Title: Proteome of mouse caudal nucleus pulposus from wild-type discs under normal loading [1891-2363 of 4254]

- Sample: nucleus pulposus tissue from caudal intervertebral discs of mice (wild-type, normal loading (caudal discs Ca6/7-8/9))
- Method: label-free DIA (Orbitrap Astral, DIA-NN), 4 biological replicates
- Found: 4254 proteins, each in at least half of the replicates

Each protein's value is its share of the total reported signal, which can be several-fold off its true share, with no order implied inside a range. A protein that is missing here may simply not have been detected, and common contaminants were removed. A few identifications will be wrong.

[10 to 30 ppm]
- 4931406C07Rik, RIKEN cDNA 4931406C07 gene
- Abca5, Cholesterol transporter ABCA5
- Abcc1, Multidrug resistance-associated protein 1
- Abi1, Abl interactor 1
- Acaa1a, 3-ketoacyl-CoA thiolase A, peroxisomal
- Acad8, Isobutyryl-CoA dehydrogenase, mitochondrial
- Acadm, Medium-chain specific acyl-CoA dehydrogenase, mitochondrial
- Acbd5, Acyl-CoA-binding domain-containing protein 5
- Acsl4, Long-chain-fatty-acid--CoA ligase 4
- Acyp2, Acylphosphatase-2
- Adcy5, Adenylate cyclase type 5
- Adgrd1, Adhesion G-protein coupled receptor D1
- Agpat1, 1-acyl-sn-glycerol-3-phosphate acyltransferase alpha
- Agrn, Agrin
- Ahctf1, Protein ELYS
- Aimp2, Aminoacyl tRNA synthase complex-interacting multifunctional protein 2
- Akt1, RAC-alpha serine/threonine-protein kinase
- Akt2, RAC-beta serine/threonine-protein kinase
- Alad, Delta-aminolevulinic acid dehydratase
- Aldh18a1, Delta-1-pyrroline-5-carboxylate synthase
- Aldh1l1, Cytosolic 10-formyltetrahydrofolate dehydrogenase
- Als2, Alsin
- Ano10, Anoctamin-10
- Ap1g2, AP-1 complex subunit gamma-like 2
- Ap1s1, AP-1 complex subunit sigma-1A
- Ap3b2, AP-3 complex subunit beta-2
- Apoe, Apolipoprotein E
- Arap1, Arf-GAP with Rho-GAP domain, ANK repeat and PH domain-containing protein 1
- Arf6, ADP-ribosylation factor 6
- Arfgap2, ADP-ribosylation factor GTPase-activating protein 2
- Arhgef12, Rho guanine nucleotide exchange factor 12
- Arl2, ADP-ribosylation factor-like protein 2
- Armt1, Damage-control phosphatase ARMT1
- Arpc5, Actin-related protein 2/3 complex subunit 5
- Arrb1, Beta-arrestin-1
- Asap2, Arf-GAP with SH3 domain, ANK repeat and PH domain-containing protein 2
- Asns, Asparagine synthetase [glutamine-hydrolyzing]
- Atg7, Ubiquitin-like modifier-activating enzyme ATG7
- Atl1, Atlastin-1
- Atp5f1d, ATP synthase F(1) complex subunit delta, mitochondrial
- Atp5mg, ATP synthase F(0) complex subunit g, mitochondrial
- Atp6v0a2, V-type proton ATPase 116 kDa subunit a 2
- Atp9a, Probable phospholipid-transporting ATPase IIA
- Atp9b, Probable phospholipid-transporting ATPase IIB
- Atxn2, Ataxin-2
- Babam2, BRISC and BRCA1-A complex member 2
- Bag5, BAG family molecular chaperone regulator 5
- Bax, Apoptosis regulator BAX
- Baz1b, Tyrosine-protein kinase BAZ1B
- Bcas3, BCAS3 microtubule associated cell migration factor
- Bcat2, Branched-chain-amino-acid aminotransferase, mitochondrial
- Bcl2l13, Bcl-2-like protein 13
- Bles03, UPF0696 protein C11orf68 homolog
- C1qtnf3, Complement C1q tumor necrosis factor-related protein 3
- C2cd5, C2 domain-containing protein 5
- Cand2, Cullin-associated NEDD8-dissociated protein 2
- Cask, Peripheral plasma membrane protein CASK
- Cblb, E3 ubiquitin-protein ligase CBL-B
- Cc2d1a, Coiled-coil and C2 domain-containing protein 1A
- Cc2d1b, Coiled-coil and C2 domain-containing protein 1B
- Ccar2, Cell cycle and apoptosis regulator protein 2
- Ccdc25, Coiled-coil domain-containing protein 25
- Ccdc47, PAT complex subunit CCDC47
- Cd82, CD82 antigen
- Cdc23, Cell division cycle protein 23 homolog
- Cdc37, Hsp90 co-chaperone Cdc37
- Cdc5l, Cell division cycle 5-like protein
- Cdk7, Cyclin-dependent kinase 7
- Celsr1, Cadherin EGF LAG seven-pass G-type receptor 1
- Cert1, Ceramide transfer protein
- Chrm2, Muscarinic acetylcholine receptor M2
- Chst12, Carbohydrate sulfotransferase 12
- Clmn, Calmin
- Clybl, Citramalyl-CoA lyase, mitochondrial
- Cmtr1, Cap-specific mRNA (nucleoside-2'-O-)-methyltransferase 1
- Cnbp, CCHC-type zinc finger nucleic acid binding protein
- Cnnm3, Metal transporter CNNM3
- Cnp, 2',3'-cyclic-nucleotide 3'-phosphodiesterase
- Cog2, Conserved oligomeric Golgi complex subunit 2
- Cog4, Conserved oligomeric Golgi complex subunit 4
- Cog6, Conserved oligomeric Golgi complex subunit 6
- Cog7, Conserved oligomeric Golgi complex subunit 7
- Col28a1, Collagen alpha-1(XXVIII) chain
- Commd2, COMM domain-containing protein 2
- Commd7, COMM domain-containing protein 7
- COMP, __CONT Cartilage oligomeric matrix protein
- Coro2b, Coronin-2B
- Cpxm2, Inactive carboxypeptidase-like protein X2
- Cr1l, Complement component receptor 1-like protein
- Crk, Adapter molecule crk
- Crtap, Cartilage-associated protein
- Cryzl1, Quinone oxidoreductase-like protein 1
- Cse1l, Exportin-2
- Csk, Tyrosine-protein kinase CSK
- Csnk1a1, Casein kinase I isoform alpha
- Csnk1d, Casein kinase I isoform delta
- Cst3, Cystatin-C
- Ctnnbl1, Beta-catenin-like protein 1
- Ctu2, Cytoplasmic tRNA 2-thiolation protein 2
- Cul5, Cullin-5
- Cyb5a, Cytochrome b5
- Cyld, Ubiquitin carboxyl-terminal hydrolase CYLD
- Cyp1b1, Cytochrome P450 1B1
- Czib, CXXC motif containing zinc binding protein
- Daglb, Diacylglycerol lipase-beta
- Ddi2, Protein DDI1 homolog 2
- Ddx21, Nucleolar RNA helicase 2
- Denr, Density-regulated protein
- Dguok, Deoxyguanosine kinase, mitochondrial
- Dhcr7, 7-dehydrocholesterol reductase
- Dhrs1, Dehydrogenase/reductase SDR family member 1
- Dhrs3, Short-chain dehydrogenase/reductase 3
- Dlg4, Disks large homolog 4
- Dmxl2, DmX-like protein 2
- Dnaja1, DnaJ homolog subfamily A member 1
- Dnaja3, DnaJ homolog subfamily A member 3, mitochondrial
- Dnaja4, DnaJ homolog subfamily A member 4
- Dnajb6, DnaJ homolog subfamily B member 6
- Dnajc3, DnaJ homolog subfamily C member 3
- Dock7, Dedicator of cytokinesis protein 7
- Dpp8, Dipeptidyl peptidase 8
- Drg1, Developmentally-regulated GTP-binding protein 1
- Ech1, Delta(3,5)-Delta(2,4)-dienoyl-CoA isomerase, mitochondrial
- Eci2, Enoyl-CoA delta isomerase 2
- Ecm1, Extracellular matrix protein 1
- Edc4, Enhancer of mRNA-decapping protein 4
- Eef1akmt2, EEF1A lysine methyltransferase 2
- Eef1d, Elongation factor 1-delta
- Eefsec, Selenocysteine-specific elongation factor
- Efemp2, EGF-containing fibulin-like extracellular matrix protein 2
- Eif2b3, Eukaryotic translation initiation factor 2B, subunit 3
- Eif2b4, Translation initiation factor eIF2B subunit delta
- Eif2b5, Translation initiation factor eIF2B subunit epsilon
- Eif3m, Eukaryotic translation initiation factor 3 subunit M
- Eif4e, Eukaryotic translation initiation factor 4E
- Eif4g3, Eukaryotic translation initiation factor 4 gamma 3
- Eipr1, EARP and GARP complex-interacting protein 1
- Elob, Elongin-B
- Eml1, Echinoderm microtubule-associated protein-like 1
- Epdr1, Mammalian ependymin-related protein 1
- Eps8, Epidermal growth factor receptor kinase substrate 8
- Erbin, Erbin
- Ermp1, Endoplasmic reticulum metallopeptidase 1
- Exoc5, Exocyst complex component 5
- Exoc6b, Exocyst complex component 6B
- Exosc8, Exosome complex component RRP43
- Fabp3, Fatty acid-binding protein, heart
- Faf1, FAS-associated factor 1
- Fam114a1, Protein Noxp20
- Fam91a1, Protein FAM91A1
- Farsb, Phenylalanine--tRNA ligase beta subunit
- Fbxo3, F-box only protein 3
- Fer, Tyrosine-protein kinase Fer
- Fmo5, Flavin-containing monooxygenase 5
- Frzb, Secreted frizzled-related protein 3
- Fxr2, RNA-binding protein FXR2
- Fyttd1, UAP56-interacting factor
- Galnt3, Polypeptide N-acetylgalactosaminyltransferase 3
- Gbp6, Guanylate-binding protein 6
- Gdpgp1, GDP-D-glucose phosphorylase 1
- Glmn, Glomulin
- Gltp, Glycolipid transfer protein
- Gns, N-acetylglucosamine-6-sulfatase
- Golim4, Golgi integral membrane protein 4
- Golt1b, Vesicle transport protein GOT1B
- Gpc3, Glypican-3
- Gpd2, Glycerol-3-phosphate dehydrogenase, mitochondrial
- Gpx8, Probable glutathione peroxidase 8
- Grb14, Growth factor receptor-bound protein 14
- Gsk3a, Glycogen synthase kinase-3 alpha
- Gsk3b, Glycogen synthase kinase-3 beta
- Gsto1, Glutathione S-transferase omega-1
- Gstt2, Glutathione S-transferase theta-2
- Gtpbp1, GTP-binding protein 1
- Gtpbp4, GTP-binding protein 4
- H1f10, H1.10 linker histone
- H2-D1, H-2 class I histocompatibility antigen, D-B alpha chain
- Hacd3, Very-long-chain (3R)-3-hydroxyacyl-CoA dehydratase 3
- Heatr3, HEAT repeat-containing protein 3
- Hectd3, E3 ubiquitin-protein ligase HECTD3
- Herc4, Probable E3 ubiquitin-protein ligase HERC4
- Hhipl2, HHIP-like protein 2
- Hibadh, 3-hydroxyisobutyrate dehydrogenase, mitochondrial
- Hnrnpll, Heterogeneous nuclear ribonucleoprotein L-like
- Hoga1, 4-hydroxy-2-oxoglutarate aldolase, mitochondrial
- Hps6, BLOC-2 complex member HPS6
- Hsdl1, Inactive hydroxysteroid dehydrogenase-like protein 1
- Htatip2, Protein HTATIP2
- Htatsf1, 17S U2 SnRNP complex component HTATSF1
- Htra2, Serine protease HTRA2, mitochondrial
- Huwe1, E3 ubiquitin-protein ligase HUWE1
- Hykk, Hydroxylysine kinase
- Idh3a, Isocitrate dehydrogenase [NAD] subunit alpha, mitochondrial
- Ifit1, Antiviral innate immune response effector IFIT1
- Ifitm2, Interferon-induced transmembrane protein 2
- Igsf3, Immunoglobulin superfamily member 3
- Igsf8, Immunoglobulin superfamily member 8
- Ik, Protein Red
- Inpp5a, Inositol polyphosphate-5-phosphatase A
- Inpp5k, Inositol polyphosphate 5-phosphatase K
- Iqch, IQ domain-containing protein H
- Itga10, Integrin, alpha 10
- Itsn1, Intersectin-1
- Jcad, Junctional cadherin 5-associated protein
- Jmy, Junction-mediating and -regulatory protein
- Kdm1a, Lysine-specific histone demethylase 1A
- Kpna1, Importin subunit alpha-5
- Kpna6, Importin subunit alpha-7
- Kras, GTPase KRas
- Lamtor3, Ragulator complex protein LAMTOR3
- Lancl2, LanC-like protein 2
- Larp1, La-related protein 1
- Lgals9, Galectin-9
- Lima1, LIM domain and actin-binding protein 1
- Limd1, LIM domain-containing protein 1
- Lman2l, VIP36-like protein
- Lpcat3, Lysophospholipid acyltransferase 5
- Lrba, Lipopolysaccharide-responsive and beige-like anchor protein
- Lrrc40, Leucine-rich repeat-containing protein 40
- Lrrc8a, Volume-regulated anion channel subunit LRRC8A
- Lsm2, U6 snRNA-associated Sm-like protein LSm2
- Ltbp4, Latent-transforming growth factor beta-binding protein 4
- Luc7l3, Luc7-like protein 3
- Lyplal1, Lysophospholipase-like protein 1
- Magoh/Magohb, Protein mago nashi homolog
- Magt1, Dolichyl-diphosphooligosaccharide--protein glycosyltransferase subunit MAGT1
- Manba, Beta-mannosidase
- Map1a, Microtubule-associated protein 1A
- Map2k3, Dual specificity mitogen-activated protein kinase kinase 3
- Map4k5, Mitogen-activated protein kinase kinase kinase kinase 5
- Mapk8ip3, C-Jun-amino-terminal kinase-interacting protein 3
- Mcm5, DNA replication licensing factor MCM5
- Mcts1, Malignant T-cell-amplified sequence 1
- Meak7, MTOR-associated protein MEAK7
- Metap1, Methionine aminopeptidase 1
- Mif, Macrophage migration inhibitory factor
- Mms19, MMS19 nucleotide excision repair protein homolog
- Mmut, Methylmalonyl-CoA mutase, mitochondrial
- Mpdu1, Mannose-P-dolichol utilization defect 1 protein
- Mprip, Myosin phosphatase Rho-interacting protein
- Mtmr6, Phosphatidylinositol-3,5-bisphosphate 3-phosphatase MTMR6
- Mttp, Microsomal triglyceride transfer protein large subunit
- Mylk, Myosin light chain kinase, smooth muscle
- Myo18a, Unconventional myosin-XVIIIa
- Myo1d, Unconventional myosin-Id
- Nck1, SH2/SH3 adapter protein Nck1
- Ncln, BOS complex subunit NCLN
- Ncoa5, Nuclear receptor coactivator 5
- Ndufb11, NADH dehydrogenase [ubiquinone] 1 beta subcomplex subunit 11, mitochondrial
- Ndufc2, NADH dehydrogenase [ubiquinone] 1 subunit C2
- Nedd8, Ubiquitin-like protein NEDD8
- Nfs1, Cysteine desulfurase
- Nop58, Nucleolar protein 58
- Nudt18, 8-oxo-dGDP phosphatase NUDT18
- Nufip2, FMR1-interacting protein NUFIP2
- Nup107, Nuclear pore complex protein Nup107
- Nup153, Nuclear pore complex protein Nup153
- Nup214, Nuclear pore complex protein Nup214
- Nup43, Nucleoporin Nup43
- Nup88, Nuclear pore complex protein Nup88
- Nxf1, Nuclear RNA export factor 1
- Odr4, Protein odr-4 homolog
- Ogfod3, 2-oxoglutarate and iron-dependent oxygenase domain-containing protein 3
- Omd, Osteomodulin
- Opa1, Dynamin-like GTPase OPA1, mitochondrial
- Osbpl10, Oxysterol-binding protein-related protein 10
- Oxct1, Succinyl-CoA:3-ketoacid coenzyme A transferase 1, mitochondrial
- P3h2, Prolyl 3-hydroxylase 2
- Pabpc4, Polyadenylate-binding protein
- Pabpn1, Polyadenylate-binding protein 2
- Pacs1, Phosphofurin acidic cluster sorting protein 1
- Pakap, PALM2-AKAP2 fusion protein
- Parp1, Poly [ADP-ribose] polymerase 1
- Parp4, Protein mono-ADP-ribosyltransferase PARP4
- Parp9, Protein mono-ADP-ribosyltransferase PARP9
- Pcmt1, Protein-L-isoaspartate(D-aspartate) O-methyltransferase
- Pdlim2, PDZ and LIM domain protein 2
- Pdlim7, PDZ and LIM domain protein 7
- Pdp1, [Pyruvate dehydrogenase [acetyl-transferring]]-phosphatase 1, mitochondrial
- Pdpk1, 3-phosphoinositide-dependent protein kinase 1
- Pds5b, Sister chromatid cohesion protein PDS5 homolog B
- Pdzd8, PDZ domain-containing protein 8
- Pelo, Protein pelota homolog
- Pgm2l1, Glucose 1,6-bisphosphate synthase
- Pgrmc2, Membrane-associated progesterone receptor component 2
- Phb1, Prohibitin 1
- Phb2, Prohibitin-2
- Phf2, Lysine-specific demethylase PHF2
- Phkg2, Phosphorylase b kinase gamma catalytic chain, liver/testis isoform
- Pir, Pirin
- Pitpnb, Phosphatidylinositol transfer protein beta isoform
- Plbd2, Putative phospholipase B-like 2
- Plcb3, 1-phosphatidylinositol 4,5-bisphosphate phosphodiesterase beta-3
- Plod3, Multifunctional procollagen lysine hydroxylase and glycosyltransferase LH3
- Plpp3, Phospholipid phosphatase 3
- Plrg1, Pleiotropic regulator 1
- Pnkp, Bifunctional polynucleotide phosphatase/kinase
- Polr2a, DNA-directed RNA polymerase II subunit RPB1
- Ppfia4, Protein tyrosine phosphatase, receptor type, f polypeptide (PTPRF),-interacting protein (liprin), alpha 4
- Ppp1cc, Serine/threonine-protein phosphatase PP1-gamma catalytic subunit
- Ppp1r13l, RelA-associated inhibitor
- Ppp2r2d, Serine/threonine-protein phosphatase 2A 55 kDa regulatory subunit B delta isoform
- Ppp2r5d, Serine/threonine-protein phosphatase 2A 56 kDa regulatory subunit
- Ppp4c, Serine/threonine-protein phosphatase 4 catalytic subunit
- Ppp4r1, Serine/threonine-protein phosphatase 4 regulatory subunit 1
- Ppp4r4, Serine/threonine-protein phosphatase 4 regulatory subunit 4
- Praf2, PRA1 family protein 2
- Prdx6, Peroxiredoxin-6
- Prkaca, cAMP-dependent protein kinase catalytic subunit alpha
- Prkci, Protein kinase C iota type
- Prpf40a, Pre-mRNA-processing factor 40 homolog A
- Prpf8, Pre-mRNA-processing-splicing factor 8
- Prrc2a, Protein PRRC2A
- Prrc2c, Protein PRRC2C
- Prss23, Serine protease 23
- Prxl2a, Peroxiredoxin-like 2A
- Prxl2b, Prostamide/prostaglandin F synthase
- Psmc6, 26S proteasome regulatory subunit 10B
- Psmd4, 26S proteasome non-ATPase regulatory subunit 4
- Psmf1, Proteasome inhibitor PI31 subunit
- Ptbp3, Polypyrimidine tract-binding protein 3
- Ptpn12, Tyrosine-protein phosphatase non-receptor type 12
- Ptprd, Receptor-type tyrosine-protein phosphatase delta
- Ptprf, Receptor-type tyrosine-protein phosphatase F
- Purb, Transcriptional regulator protein Pur-beta
- Pxdc1, PX domain-containing protein 1
- Pxn, Paxillin
- Pzp, Pregnancy zone protein
- Qrich1, Transcriptional regulator QRICH1
- Qsox2, Sulfhydryl oxidase 2
- Rab22a, Ras-related protein Rab-22A
- Rab24, Ras-related protein Rab-24
- Rab34, Ras-related protein Rab-34
- Rab3gap2, Rab3 GTPase-activating protein non-catalytic subunit
- Rabgap1, Rab GTPase-activating protein 1
- Rabl3, Rab-like protein 3
- Raf1, RAF proto-oncogene serine/threonine-protein kinase
- Ranbp3, Ran-binding protein 3
- Rasa1, RAS p21 protein activator 1
- Rasgef1b, Ras-GEF domain-containing family member 1B
- Reep1, Receptor expression-enhancing protein 1
- Reln, Reelin
- Rhot1, Mitochondrial Rho GTPase 1
- Ric8a, Chaperone Ric-8A
- Rnf114, E3 ubiquitin-protein ligase RNF114
- Rnf14, E3 ubiquitin-protein ligase RNF14
- Ror2, Tyrosine-protein kinase transmembrane receptor ROR2
- Rp2, Protein XRP2
- Rpa1, Replication protein A 70 kDa DNA-binding subunit
- Rpl10, Large ribosomal subunit protein uL16
- Rpl12, Large ribosomal subunit protein uL11
- Rpl29, Large ribosomal subunit protein eL29
- Rpl36a, Large ribosomal subunit protein eL42
- Rps24, Small ribosomal subunit protein eS24
- Rps26, Small ribosomal subunit protein eS26
- Rps27, Small ribosomal subunit protein eS27
- Rsl1d1, Ribosomal L1 domain-containing protein 1
- S100a4, Protein S100-A4
- Safb, Scaffold attachment factor B1
- Samd9l, Sterile alpha motif domain-containing protein 9-like
- Sash1, SAM and SH3 domain-containing protein 1
- Sdcbp, Syntenin-1
- Sdr39u1, Epimerase family protein SDR39U1
- Sdsl, Serine dehydratase-like
- Sec14l2, SEC14-like protein 2
- Sec16a, Protein transport protein Sec16A
- Sec23b, Protein transport protein Sec23B
- Sec24a, Protein transport protein Sec24A
- Sec24d, Sec24 related gene family, member D (S. cerevisiae)
- Sec61b, Protein transport protein Sec61 subunit beta
- Sec62, Translocation protein SEC62
- Sec63, Translocation protein SEC63 homolog
- Sel1l, Protein sel-1 homolog 1
- Selenoo, Protein adenylyltransferase SelO, mitochondrial
- Septin4, Septin-4
- Serpina1b, Alpha-1-antitrypsin 1-2
- Serpinb1a, Leukocyte elastase inhibitor A
- Serpinb8, Serpin B8
- Serpinf1, Pigment epithelium-derived factor
- Set, Protein SET
- Siae, Sialate O-acetylesterase
- Sigmar1, Sigma non-opioid intracellular receptor 1
- Sipa1l1, Signal-induced proliferation-associated 1-like protein 1
- Skic2, Superkiller complex protein 2
- Skic3, Superkiller complex protein 3
- Skic8, Superkiller complex protein 8
- Slc15a4, Solute carrier family 15 member 4
- Slc27a4, Long-chain fatty acid transport protein 4
- Slc29a1, Equilibrative nucleoside transporter 1
- Slc2a3, Solute carrier family 2, facilitated glucose transporter member 3
- Slc35f6, Solute carrier family 35 member F6
- Slc39a11, Zinc transporter ZIP11
- Slc44a1, Choline transporter-like protein 1
- Slc49a4, Solute carrier family 49 member 4
- Slit2, Slit homolog 2 protein
- Slmap, Sarcolemmal membrane-associated protein
- Smad2, Mothers against decapentaplegic homolog 2
- Smarca4, SWI/SNF-related matrix-associated actin-dependent regulator of chromatin subfamily A member 4
- Smarca5, SWI/SNF-related matrix-associated actin-dependent regulator of chromatin subfamily A member 5
- Smg9, Nonsense-mediated mRNA decay factor SMG9
- Smu1, WD40 repeat-containing protein SMU1
- Snrpb/Snrpn, Small nuclear ribonucleoprotein-associated protein B
- Sod2, Superoxide dismutase [Mn], mitochondrial
- Srp72, Signal recognition particle subunit SRP72
- Ssr3, Translocon-associated protein subunit gamma
- St3gal4, CMP-N-acetylneuraminate-beta-galactosamide-alpha-2,3-sialyltransferase 4
- St6galnac3, Alpha-N-acetylgalactosaminide alpha-2,6-sialyltransferase 3
- Stambp, STAM-binding protein
- Stat5a, Signal transducer and activator of transcription 5A
- Stk10, Serine/threonine-protein kinase 10
- Stk26, Serine/threonine-protein kinase 26
- Stk38, Serine/threonine-protein kinase 38
- Stk38l, Serine/threonine-protein kinase 38-like
- Suclg2, Succinate--CoA ligase [GDP-forming] subunit beta, mitochondrial
- Sun1, SUN domain-containing protein 1
- Suox, Sulfite oxidase, mitochondrial
- Syncrip, Heterogeneous nuclear ribonucleoprotein Q
- Synj1, Synaptojanin-1
- Tanc1, Protein TANC1
- Tbc1d9b, TBC1 domain family member 9B
- Tbcc, Tubulin-specific chaperone C
- Tbce, Tubulin-specific chaperone E
- Tbl1xr1, F-box-like/WD repeat-containing protein TBL1XR1
- Tead1, Transcriptional enhancer factor TEF-1
- Tex264, Testis-expressed protein 264 homolog
- Tfg, TFG protein
- Tgfbr3, Transforming growth factor beta receptor type 3
- Thbs2, Thrombospondin-2
- Thoc1, THO complex subunit 1
- Thumpd1, THUMP domain-containing protein 1
- Thumpd3, tRNA (guanine(6)-N(2))-methyltransferase THUMP3
- Tjp2, Tight junction protein 2
- Tmem179b, Transmembrane protein 179B
- Tmem245, Transmembrane protein 245
- Tmem255a, Transmembrane protein 255A
- Tmem87a, Transmembrane protein 87A
- Tnfaip8, Tumor necrosis factor alpha-induced protein 8
- Tnpo1, Transportin-1
- Tnpo3, Transportin-3
- Tns3, Tensin-3
- Toe1, Target of EGR1 protein 1
- Tomm40, Mitochondrial import receptor subunit TOM40 homolog
- Trap1, Heat shock protein 75 kDa, mitochondrial
- Trappc12, Trafficking protein particle complex subunit 12
- Trappc8, Trafficking protein particle complex 8
- Trim21, E3 ubiquitin-protein ligase TRIM21
- Tshr, Thyrotropin receptor
- Tspan6, Tetraspanin-6
- Uba5, Ubiquitin-like modifier-activating enzyme 5
- Ube2n, Ubiquitin-conjugating enzyme E2 N
- Ube2o, (E3-independent) E2 ubiquitin-conjugating enzyme UBE2O
- Ube3c, Ubiquitin-protein ligase E3C
- Ubr4, E3 ubiquitin-protein ligase UBR4
- Uchl5, Ubiquitin carboxyl-terminal hydrolase isozyme L5
- Ufsp2, Ufm1-specific protease 2
- Unc119b, Protein unc-119 homolog B
- Vcpip1, Deubiquitinating protein VCPIP1
- Vkorc1, Vitamin K epoxide reductase complex subunit 1
- Vps13a, Intermembrane lipid transfer protein VPS13A
- Vps45, Vacuolar protein sorting-associated protein 45
- Washc4, WASH complex subunit 4
- Wdr26, WD repeat-containing protein 26
- Wdr44, WD repeat-containing protein 44
- Wdr48, WD repeat-containing protein 48
- Wipi2, WD repeat domain phosphoinositide-interacting protein 2
- Xpo7, Exportin-7
- Xpot, Exportin-T
- Xrn2, 5'-3' exoribonuclease 2
- Ybx3, Y-box-binding protein 3
- Ythdf1, YTH domain-containing family protein 1
- Zc3hc1, Zinc finger C3HC-type protein 1
- Znfx1, NFX1-type zinc finger-containing protein 1
- Zranb2, Zinc finger Ran-binding domain-containing protein 2